== Protein abundance in Maribacter sp. MAR_2009_72 cells grown with glucose (rows 1–344 of 2067) ==

Maribacter sp. MAR_2009_72 is a marine flavobacterium isolated from a phytoplankton catch in the Wadden Sea. Here it was grown in a marine medium with casamino acids plus glucose, harvested at an OD of 0.25 and analysed as whole cells. Like other Bacteroidetes, it imports sugars and oligosaccharides through SusC/SusD outer membrane transporter pairs.

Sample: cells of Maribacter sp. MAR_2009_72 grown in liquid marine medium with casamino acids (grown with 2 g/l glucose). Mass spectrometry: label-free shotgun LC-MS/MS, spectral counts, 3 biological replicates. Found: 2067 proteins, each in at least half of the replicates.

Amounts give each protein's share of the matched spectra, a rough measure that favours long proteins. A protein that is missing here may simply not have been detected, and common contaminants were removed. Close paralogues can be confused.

WP_144804690.1 (SusC/RagA family TonB-linked outer membrane protein): 22000 ppm; WP_144805549.1 (TonB-dependent receptor): 12000 ppm; WP_089262966.1 (elongation factor Tu): 10000 ppm; WP_144805604.1 (SusC/RagA family TonB-linked outer membrane protein): 9700 ppm; WP_144803110.1 (TonB-dependent receptor): 7800 ppm; WP_144803297.1 (OmpA family protein): 7700 ppm; WP_089260666.1 (chaperonin GroEL): 7700 ppm; WP_089259656.1 (glutamine synthetase beta-grasp domain-containing protein): 7300 ppm; WP_089262951.1 (DNA-directed RNA polymerase subunit beta'): 6400 ppm; WP_089260931.1 (F0F1 ATP synthase subunit beta): 5900 ppm.
WP_144804688.1 (SusD/RagB family nutrient-binding outer membranelipoprotein): 5800 ppm; WP_144801550.1 (DNA-directed RNA polymerase subunit beta): 5300 ppm; WP_089260551.1 (HU family DNA-binding protein): 5100 ppm; WP_089261719.1 (type I glyceraldehyde-3-phosphate dehydrogenase): 4900 ppm; WP_144804697.1 (phosphopyruvate hydratase): 4600 ppm; WP_144803665.1 (catalase/peroxidase HPI): 4400 ppm; WP_144801647.1 (transporter): 4200 ppm; WP_144804692.1 (elongation factor G): 4200 ppm; WP_144805088.1 (SusC/RagA family TonB-linked outer membrane protein): 4100 ppm; WP_144800687.1 (NADP-dependent isocitrate dehydrogenase): 4100 ppm.
WP_179213223.1 (RagB/SusD family nutrient uptake outer membrane protein): 3900 ppm; WP_144800353.1 (ketol-acid reductoisomerase): 3900 ppm; WP_089259465.1 (DNA-directed RNA polymerase subunit alpha): 3800 ppm; WP_089261583.1 (molecular chaperone DnaK): 3600 ppm; WP_144805325.1 (aconitate hydratase): 3500 ppm; WP_144801805.1 (class II fructose-bisphosphate aldolase): 3500 ppm; WP_186435553.1 (hypothetical protein): 3500 ppm; WP_144800694.1 (TonB-dependent receptor): 3400 ppm; WP_144804273.1 (orotidine 5'-phosphate decarboxylase): 3400 ppm; WP_144801738.1 (M1 family metallopeptidase): 3300 ppm.
WP_144804495.1 (30S ribosomal protein S2): 3100 ppm; WP_144804371.1 (TonB-dependent receptor): 3100 ppm; WP_144802727.1 (SusC/RagA family TonB-linked outer membrane protein): 3100 ppm; WP_144804939.1 (asparagine synthase B): 3000 ppm; WP_144805103.1 (porin): 3000 ppm; WP_089262396.1 (bifunctional 3-deoxy-7-phosphoheptulonate synthase/chorismate mutase type II): 2900 ppm; WP_144805467.1 (amidohydrolase family protein): 2900 ppm; WP_144804522.1 (TAT-variant-translocated molybdopterin oxidoreductase): 2900 ppm; WP_144800259.1 (zinc-dependent metalloprotease): 2900 ppm; WP_144804791.1 (TonB-dependent receptor): 2900 ppm.
WP_144800870.1 (transketolase): 2800 ppm; WP_144803772.1 (F0F1 ATP synthase subunit alpha): 2700 ppm; WP_089261033.1 (pyruvate kinase): 2600 ppm; WP_144805577.1 (hypothetical protein): 2600 ppm; WP_089262292.1 (polyribonucleotide nucleotidyltransferase): 2600 ppm; WP_144802448.1 (peptidylprolyl isomerase): 2500 ppm; WP_144802385.1 (gliding motility protein GldM): 2500 ppm; WP_089259288.1 (elongation factor Ts): 2500 ppm; WP_144805619.1 (hypothetical protein): 2400 ppm; WP_144800744.1 (phosphoribosylformylglycinamidine synthase): 2400 ppm.
WP_089260468.1 (succinate--CoA ligase subunit alpha): 2300 ppm; WP_144801363.1 (30S ribosomal protein S1): 2300 ppm; WP_144804475.1 (2-oxoglutarate dehydrogenase E1 component): 2300 ppm; WP_144805164.1 (ADP-forming succinate--CoA ligase subunit beta): 2300 ppm; WP_089260110.1 (carbamoyl-phosphate synthase large subunit): 2300 ppm; WP_144802844.1 (TonB-dependent receptor): 2200 ppm; WP_144804917.1 (tetratricopeptide repeat protein): 2200 ppm; WP_144804547.1 (cell surface protein SprA): 2200 ppm; WP_144800650.1 (serine hydroxymethyltransferase): 2200 ppm; WP_144805281.1 (preprotein translocase subunit SecA): 2200 ppm.
WP_089259673.1 (P-II family nitrogen regulator): 2100 ppm; WP_144801784.1 (L-glutamate gamma-semialdehyde dehydrogenase): 2100 ppm; WP_089260204.1 (SDR family oxidoreductase): 2100 ppm; WP_089262959.1 (50S ribosomal protein L1): 2100 ppm; WP_089259714.1 (IMP dehydrogenase): 2100 ppm; WP_144800222.1 (GDP-mannose 4,6-dehydratase): 2100 ppm; WP_144802104.1 (zinc-dependent metalloprotease): 2100 ppm; WP_089259464.1 (30S ribosomal protein S4): 2000 ppm; WP_089261334.1 (OmpA family protein): 2000 ppm; WP_144802068.1 (glutamate synthase large subunit): 2000 ppm.
WP_144804946.1 (protein translocase subunit SecDF): 2000 ppm; WP_144801772.1 (Na(+)-translocating NADH-quinone reductase subunit A): 2000 ppm; WP_089263298.1 (pyruvate dehydrogenase (acetyl-transferring) E1 component subunit alpha): 1900 ppm; WP_144800334.1 (dihydrolipoyl dehydrogenase): 1900 ppm; WP_144800751.1 (glycoside hydrolase family 15 protein): 1900 ppm; WP_144801600.1 (phosphoenolpyruvate carboxylase): 1900 ppm; WP_089261115.1 (acetyl-CoA carboxylase biotin carboxylase subunit): 1900 ppm; WP_144804545.1 (NADP-dependent malic enzyme): 1900 ppm; WP_089259264.1 (MotA/TolQ/ExbB proton channel family protein): 1900 ppm; WP_144801964.1 (O-acetylhomoserine aminocarboxypropyltransferase/cysteine synthase): 1900 ppm.
WP_144804508.1 (DNA polymerase I): 1800 ppm; WP_144800951.1 (TldD/PmbA family protein): 1800 ppm; WP_089261597.1 (DNA polymerase III subunit beta): 1800 ppm; WP_144800232.1 (polysaccharide biosynthesis tyrosine autokinase): 1800 ppm; WP_144800953.1 (TldD/PmbA family protein): 1800 ppm; WP_144803052.1 (glutamine--fructose-6-phosphate transaminase (isomerizing)): 1800 ppm; WP_089259470.1 (citrate synthase): 1800 ppm; WP_144804793.1 (RagB/SusD family nutrient uptake outer membrane protein): 1800 ppm; WP_089262380.1 (tRNA preQ1(34) S-adenosylmethionine ribosyltransferase-isomerase QueA): 1800 ppm; WP_144801494.1 (molecular chaperone HtpG): 1800 ppm.
WP_144803821.1 (fumarate reductase/succinate dehydrogenase flavoprotein subunit): 1700 ppm; WP_089259571.1 (malate dehydrogenase): 1700 ppm; WP_144805624.1 (insulinase family protein): 1700 ppm; WP_144800532.1 (hypothetical protein): 1700 ppm; WP_144805398.1 (threonine--tRNA ligase): 1700 ppm; WP_144803589.1 (peptidase M14): 1700 ppm; WP_144804941.1 (DNA topoisomerase (ATP-hydrolyzing) subunit B): 1700 ppm; WP_144804477.1 (2-oxoglutarate dehydrogenase complex dihydrolipoyllysine-residue succinyltransferase): 1700 ppm; WP_144800743.1 (amidohydrolase): 1700 ppm; WP_089261040.1 (amidophosphoribosyltransferase): 1700 ppm.
WP_144801384.1 (dihydrolipoyl dehydrogenase): 1700 ppm; WP_089259329.1 (translation initiation factor IF-2): 1700 ppm; WP_144800374.1 (insulinase family protein): 1700 ppm; WP_144802443.1 (S9 family peptidase): 1700 ppm; WP_089262247.1 (NADH:ubiquinone reductase (Na(+)-transporting) subunit F): 1700 ppm; WP_089260972.1 (NADP-specific glutamate dehydrogenase): 1700 ppm; WP_144805086.1 (SusD/RagB family nutrient-binding outer membranelipoprotein): 1600 ppm; WP_144800366.1 (amidohydrolase): 1600 ppm; WP_144802129.1 (alanine--tRNA ligase): 1600 ppm; WP_089260944.1 (glycine--tRNA ligase): 1600 ppm.
WP_089259328.1 (transcription termination/antitermination protein NusA): 1600 ppm; WP_089260154.1 (phosphoglycerate dehydrogenase): 1600 ppm; WP_089259795.1 (endopeptidase La): 1600 ppm; WP_144802426.1 (bifunctional phosphoribosylaminoimidazolecarboxamide formyltransferase/IMP cyclohydrolase): 1600 ppm; WP_144802391.1 (type I DNA topoisomerase): 1600 ppm; WP_089259589.1 (transcription termination factor Rho): 1600 ppm; WP_089259789.1 (glutamine synthetase III): 1600 ppm; WP_144800190.1 (TonB-dependent receptor): 1600 ppm; WP_144803995.1 (aspartate--tRNA ligase): 1600 ppm; WP_144800752.1 (bifunctional alpha,alpha-trehalose-phosphate synthase (UDP-forming)/trehalose-phosphatase): 1600 ppm.
WP_089259450.1 (30S ribosomal protein S3): 1600 ppm; WP_144804249.1 (50S ribosomal protein L25/general stress proteinCtc): 1500 ppm; WP_144800226.1 (UDP-glucose/GDP-mannose dehydrogenase family protein): 1500 ppm; WP_144800254.1 (class II fumarate hydratase): 1500 ppm; WP_144800738.1 (phospho-sugar mutase): 1500 ppm; WP_144803682.1 (phosphoglycerate kinase): 1500 ppm; WP_144805279.1 (zinc carboxypeptidase): 1500 ppm; WP_144801432.1 (HEAT repeat domain-containing protein): 1500 ppm; WP_089258514.1 (M20/M25/M40 family metallo-hydrolase): 1500 ppm; WP_089259270.1 (biopolymer transporter ExbD): 1500 ppm.
WP_144800425.1 (hypothetical protein): 1500 ppm; WP_144803931.1 (glycosyl hydrolase): 1500 ppm; WP_089259442.1 (30S ribosomal protein S7): 1500 ppm; WP_144801295.1 (DNA gyrase subunit A): 1500 ppm; WP_144800669.1 (S41 family peptidase): 1500 ppm; WP_144801449.1 (LysM peptidoglycan-binding domain-containing protein): 1500 ppm; WP_144802044.1 (pyruvate dehydrogenase complex dihydrolipoamide acetyltransferase): 1500 ppm; WP_144804734.1 (DUF853 family protein): 1500 ppm; WP_089261354.1 (NADP-dependent glyceraldehyde-3-phosphate dehydrogenase): 1400 ppm; WP_089261474.1 (nicotinate-nucleotide adenylyltransferase): 1400 ppm.
WP_144801293.1 (tetratricopeptide repeat protein): 1400 ppm; WP_007094989.1 (30S ribosomal protein S10): 1400 ppm; WP_144802099.1 (lysine--tRNA ligase): 1400 ppm; WP_144803430.1 (S9 family peptidase): 1400 ppm; WP_144800209.1 (polysaccharide biosynthesis protein): 1400 ppm; WP_144802050.1 (gliding motility lipoprotein GldJ): 1400 ppm; WP_144805444.1 (adenylosuccinate synthase): 1400 ppm; WP_144800350.1 (dihydroxy-acid dehydratase): 1400 ppm; WP_144804606.1 (trigger factor): 1400 ppm; WP_144803131.1 (isoleucine--tRNA ligase): 1400 ppm.
WP_144803113.1 (glucose-6-phosphate isomerase): 1400 ppm; WP_144801577.1 (anthranilate synthase component I family protein): 1300 ppm; WP_144800723.1 (NADP-dependent phosphogluconate dehydrogenase): 1300 ppm; WP_144803046.1 (TonB-dependent receptor): 1300 ppm; WP_144804253.1 (alpha-L-fucosidase): 1300 ppm; WP_144800409.1 (DUF2911 domain-containing protein): 1300 ppm; WP_144802637.1 (DUF885 domain-containing protein): 1300 ppm; WP_144804487.1 (asparagine--tRNA ligase): 1300 ppm; WP_089259457.1 (50S ribosomal protein L6): 1300 ppm; WP_089263040.1 (ATP-dependent zinc metalloprotease FtsH): 1300 ppm.
WP_144801481.1 (2-oxo acid dehydrogenase subunit E2): 1300 ppm; WP_089258528.1 (Gfo/Idh/MocA family oxidoreductase): 1300 ppm; WP_144801396.1 (amidohydrolase): 1300 ppm; WP_144801345.1 (polyphosphate kinase 1): 1300 ppm; WP_144805623.1 (TonB-dependent receptor): 1300 ppm; WP_144801451.1 (glutamine-hydrolyzing GMP synthase): 1300 ppm; WP_089259822.1 (hypothetical protein): 1300 ppm; WP_144800241.1 (DUF2853 family protein): 1300 ppm; WP_089259107.1 (acyl-CoA dehydrogenase family protein): 1200 ppm; WP_089259989.1 (fructose-6-phosphate aldolase): 1200 ppm.
WP_144803202.1 (aldehyde dehydrogenase family protein): 1200 ppm; WP_089262990.1 (YceI family protein): 1200 ppm; WP_089259484.1 (bifunctional 5,10-methylenetetrahydrofolate dehydrogenase/5,10-methenyltetrahydrofolate cyclohydrolase): 1200 ppm; WP_089261539.1 (energy-dependent translational throttle protein EttA): 1200 ppm; WP_144805312.1 (RecQ family ATP-dependent DNA helicase): 1200 ppm; WP_144801289.1 (acetyl-CoA C-acyltransferase): 1200 ppm; WP_144803627.1 (M1 family metallopeptidase): 1200 ppm; WP_144801656.1 (valine--tRNA ligase): 1200 ppm; WP_144801794.1 (pyridoxal phosphate-dependent aminotransferase): 1200 ppm; WP_144800206.1 (UDP-N-acetylglucosamine 2-epimerase (non-hydrolyzing)): 1200 ppm.
WP_144805474.1 (peptidylprolyl isomerase): 1200 ppm; WP_144804153.1 (methionine--tRNA ligase): 1200 ppm; WP_089259268.1 (biopolymer transporter ExbD): 1200 ppm; WP_144803705.1 (FGGY-family carbohydrate kinase): 1200 ppm; WP_144802978.1 (50S ribosomal protein L21): 1200 ppm; WP_144804622.1 (aminomethyl-transferring glycine dehydrogenase): 1200 ppm; WP_144802981.1 (insulinase family protein): 1200 ppm; WP_144803804.1 (penicillin-binding protein): 1200 ppm; WP_144801440.1 (CTP synthase): 1200 ppm; WP_144803831.1 (exo-alpha-sialidase): 1200 ppm.
WP_089261347.1 (3-isopropylmalate dehydrogenase): 1200 ppm; WP_144803744.1 (SusC/RagA family TonB-linked outer membrane protein): 1200 ppm; WP_089261802.1 (nucleoside-diphosphate kinase): 1200 ppm; WP_144802110.1 (DUF2194 domain-containing protein): 1200 ppm; WP_144805465.1 (amidohydrolase family protein): 1100 ppm; WP_144802071.1 (glutamate synthase subunit beta): 1100 ppm; WP_089260656.1 (gliding motility lipoprotein GldK): 1100 ppm; WP_144800258.1 (circularly permuted type 2 ATP-grasp protein): 1100 ppm; WP_089259483.1 (signal recognition particle protein): 1100 ppm; WP_144805664.1 (outer membrane protein assembly factor BamA): 1100 ppm.
WP_144800482.1 (magnesium chelatase): 1100 ppm; WP_144803773.1 (ATP synthase F1 subunit gamma): 1100 ppm; WP_089259454.1 (50S ribosomal protein L5): 1100 ppm; WP_089261036.1 (beta-ketoacyl-ACP synthase II): 1100 ppm; WP_144803770.1 (ATP synthase F1 subunit delta): 1100 ppm; WP_144800420.1 (M28 family peptidase): 1100 ppm; WP_089260981.1 (cytochrome c): 1100 ppm; WP_144802030.1 (alkaline phosphatase family protein): 1100 ppm; WP_089258472.1 (recombinase RecA): 1100 ppm; WP_144800525.1 (flotillin family protein): 1100 ppm.
WP_144800604.1 (isopenicillin N synthase family oxygenase): 1100 ppm; WP_089259459.1 (30S ribosomal protein S5): 1100 ppm; WP_144803974.1 (sugar phosphate isomerase/epimerase): 1100 ppm; WP_144801459.1 (zinc carboxypeptidase): 1100 ppm; WP_144800692.1 (histidine--tRNA ligase): 1100 ppm; WP_144800351.1 (biosynthetic-type acetolactate synthase large subunit): 1100 ppm; WP_144804116.1 (M20/M25/M40 family metallo-hydrolase): 1100 ppm; WP_089262237.1 (2,3-bisphosphoglycerate-independent phosphoglycerate mutase): 1100 ppm; WP_144800639.1 (phenylalanine--tRNA ligase subunit beta): 1100 ppm; WP_144802882.1 (saccharopine dehydrogenase NADP-binding domain-containing protein): 1100 ppm.
WP_144801438.1 (membrane protein insertase YidC): 1100 ppm; WP_144804369.1 (aminotransferase class I/II-fold pyridoxal phosphate-dependent enzyme): 1100 ppm; WP_144802066.1 (acyl-CoA dehydrogenase): 1100 ppm; WP_144803966.1 (GMC family oxidoreductase): 1100 ppm; WP_144801981.1 (methionine adenosyltransferase): 1100 ppm; WP_089263083.1 (hypothetical protein): 1000 ppm; WP_144802003.1 (electron transfer flavoprotein subunit alpha/FixB family protein): 1000 ppm; WP_144800412.1 (PIG-L family deacetylase): 1000 ppm; WP_144800436.1 (3-phosphoserine/phosphohydroxythreonine transaminase): 1000 ppm; WP_144800253.1 (hypothetical protein): 1000 ppm.
WP_144803728.1 (phosphoribosylamine--glycine ligase): 1000 ppm; WP_027067300.1 (30S ribosomal protein S18): 1000 ppm; WP_144800400.1 (UDP-N-acetylglucosamine 1-carboxyvinyltransferase): 1000 ppm; WP_144800619.1 (AhpC/TSA family protein): 1000 ppm; WP_144803269.1 (efflux RND transporter periplasmic adaptor subunit): 1000 ppm; WP_089258645.1 (ribonucleotide-diphosphate reductase subunit beta): 1000 ppm; WP_144803643.1 (ribonuclease R): 1000 ppm; WP_089259678.1 (branched-chain amino acid aminotransferase): 1000 ppm; WP_144801597.1 (M20/M25/M40 family metallo-hydrolase): 1000 ppm; WP_144802888.1 (leucine--tRNA ligase): 1000 ppm.
WP_144802274.1 (S41 family peptidase): 990 ppm; WP_144800250.1 (carboxypeptidase-like regulatory domain-containing protein): 990 ppm; WP_144804771.1 (polysaccharide biosynthesis tyrosine autokinase): 980 ppm; WP_144801539.1 (OmpA family protein): 970 ppm; WP_144803696.1 (dTDP-glucose 4,6-dehydratase): 970 ppm; WP_089260901.1 (adenosylhomocysteinase): 970 ppm; WP_144801547.1 (peptide chain release factor 3): 970 ppm; WP_144803960.1 (ribonucleoside-diphosphate reductase subunit alpha): 960 ppm; WP_144800456.1 (prohibitin family protein): 950 ppm; WP_089259444.1 (50S ribosomal protein L3): 950 ppm.
WP_144803625.1 (S8 family serine peptidase): 940 ppm; WP_144804524.1 (polysulfide reductase NrfD): 940 ppm; WP_089261266.1 (acyl-ACP desaturase): 930 ppm; WP_144804695.1 (50S ribosomal protein L17): 930 ppm; WP_144802436.1 (carboxy terminal-processing peptidase): 930 ppm; WP_144800361.1 (3-isopropylmalate dehydratase large subunit): 930 ppm; WP_144801961.1 (bifunctional aspartate kinase/homoserine dehydrogenase I): 930 ppm; WP_144805652.1 (UTP--glucose-1-phosphate uridylyltransferase): 920 ppm; WP_089260209.1 (response regulator transcription factor): 920 ppm; WP_089261958.1 (acetyl-CoA carboxylase carboxyltransferase subunit alpha): 910 ppm.
WP_144805586.1: 900 ppm; WP_144800231.1 (polysaccharide export protein): 900 ppm; WP_144804649.1 (alpha-2-macroglobulin): 900 ppm; WP_144804897.1 (glucosidase): 900 ppm; WP_089262467.1 (electron transfer flavoprotein subunit beta/FixAfamily protein): 900 ppm; WP_179213200.1 (superoxide dismutase): 890 ppm; WP_144802964.1 (DUF4301 family protein): 890 ppm; WP_089260221.1 (ATP-dependent chaperone ClpB): 890 ppm; WP_027066901.1 (winged helix-turn-helix transcriptional regulator): 890 ppm; WP_144802663.1 (argininosuccinate synthase): 880 ppm.
WP_089260655.1 (gliding motility protein GldL): 880 ppm; WP_089262465.1 (pyruvate dehydrogenase complex E1 component subunit beta): 880 ppm; WP_144804235.1 (serine--tRNA ligase): 880 ppm; WP_144802856.1 (tyrosine--tRNA ligase): 880 ppm; WP_144803754.1 (ferredoxin--NADP reductase): 880 ppm; WP_089258659.1 (Gfo/Idh/MocA family oxidoreductase): 880 ppm; WP_089260845.1 (response regulator transcription factor): 870 ppm; WP_089258909.1 (TerB family tellurite resistance protein): 870 ppm; WP_144800691.1 (M42 family metallopeptidase): 860 ppm; WP_089259387.1 (ATP-dependent Clp endopeptidase proteolytic subunit ClpP): 850 ppm.
WP_144804470.1 (UDP-glucose 4-epimerase GalE): 850 ppm; WP_144800747.1 (3-hydroxyacyl-CoA dehydrogenase/enoyl-CoA hydratase family protein): 850 ppm; WP_144803976.1 (DUF1080 domain-containing protein): 850 ppm; WP_144804551.1 (energy transducer TonB): 850 ppm; WP_144804640.1 (adenylate kinase): 850 ppm; WP_089260858.1 (uroporphyrinogen-III synthase): 850 ppm; WP_144800710.1 (adenylosuccinate lyase): 850 ppm; WP_144801914.1 (aminotransferase class I/II-fold pyridoxal phosphate-dependent enzyme): 850 ppm; WP_089262924.1 (M48 family metallopeptidase): 840 ppm; WP_089259996.1 (thioredoxin-disulfide reductase): 840 ppm.
WP_144801555.1 (50S ribosomal protein L11): 840 ppm; WP_089261011.1 (AAA family ATPase): 840 ppm; WP_144803924.1 (ferrochelatase): 840 ppm; WP_144805526.1 (RagB/SusD family nutrient uptake outer membrane protein): 840 ppm; WP_089261717.1 (N-acetylglucosamine kinase): 830 ppm; WP_144801379.1 (1,4-alpha-glucan branching protein GlgB): 830 ppm; WP_089259704.1 (DUF1573 domain-containing protein): 830 ppm; WP_144801662.1 (pyridoxal phosphate-dependent aminotransferase): 820 ppm; WP_089259456.1 (30S ribosomal protein S8): 820 ppm; WP_144801872.1 (NAD(+) synthase): 820 ppm.
WP_144805639.1 (sensor histidine kinase): 820 ppm; WP_089259445.1 (50S ribosomal protein L4): 820 ppm; WP_144803427.1 (aspartate-semialdehyde dehydrogenase): 810 ppm; WP_144805516.1 (glucosamine-6-phosphate deaminase): 810 ppm; WP_144803086.1 (sensor histidine kinase): 810 ppm; WP_144801582.1 (indole-3-glycerol phosphate synthase TrpC): 810 ppm; WP_144804827.1 (polysaccharide biosynthesis tyrosine autokinase): 810 ppm; WP_144802800.1 (amidase): 810 ppm; WP_144801958.1 (aminotransferase class I/II-fold pyridoxal phosphate-dependent enzyme): 810 ppm; WP_144804001.1 (efflux RND transporter periplasmic adaptor subunit): 810 ppm.
WP_144800507.1 (OmpA family protein): 810 ppm; WP_144805259.1 (DUF1080 domain-containing protein): 810 ppm; WP_089260502.1 (D-2-hydroxyacid dehydrogenase): 810 ppm; WP_144804068.1 (TonB-dependent receptor): 810 ppm; WP_144803668.1 (glutamine--tRNA ligase/YqeY domain fusion protein): 810 ppm; WP_144804694.1 (50S ribosomal protein L2): 810 ppm; WP_089260493.1 (type IIA DNA topoisomerase subunit B): 800 ppm; WP_144804076.1 (OmpA family protein): 800 ppm; WP_144800403.1 (amidohydrolase): 800 ppm; WP_144803066.1 (aldo/keto reductase): 800 ppm.
WP_144803294.1 (glycine C-acetyltransferase): 800 ppm; WP_144805428.1 (DUF349 domain-containing protein): 800 ppm; WP_089261081.1 (universal stress protein): 800 ppm; WP_144800325.1 (3,4-dihydroxy-2-butanone-4-phosphate synthase): 800 ppm; WP_144804052.1 (AAA family ATPase): 790 ppm; WP_144800623.1 (phosphoglucosamine mutase): 790 ppm; WP_089259292.1 (30S ribosomal protein S9): 790 ppm; WP_089261117.1 (ketoacyl-ACP synthase III): 780 ppm; WP_144801949.1 (50S ribosome-binding GTPase): 780 ppm; WP_144800637.1 (2-isopropylmalate synthase): 780 ppm.
WP_089261593.1 (PhoH family protein): 770 ppm; WP_144803834.1 (aminopeptidase P family protein): 770 ppm; WP_089262390.1 (hypothetical protein): 770 ppm; WP_144802000.1 (carboxypeptidase-like regulatory domain-containing protein): 770 ppm; WP_144801299.1 (bifunctional aspartate kinase/homoserine dehydrogenase I): 770 ppm; WP_144805530.1 (OmpA family protein): 770 ppm; WP_089260161.1 (50S ribosomal protein L9): 770 ppm; WP_144804598.1 (AsmA family protein): 760 ppm; WP_144800754.1 (M28 family peptidase): 760 ppm; WP_089259797.1 (LysM peptidoglycan-binding domain-containing protein): 760 ppm.
WP_089261565.1 (response regulator): 760 ppm; WP_144801415.1 (MoxR family ATPase): 760 ppm; WP_144805136.1 (peroxiredoxin): 760 ppm; WP_144804202.1 (lysophospholipid acyltransferase family protein): 760 ppm.

SusC/RagA-family TonB-dependent outer membrane transporters and their SusD partners rank near the top alongside elongation factor Tu, GroEL, ATP synthase and RNA polymerase subunits. The values are percentage shares of the sample total, not absolute amounts. The prominence of these outer membrane uptake systems is typical of polysaccharide-degrading Bacteroidetes.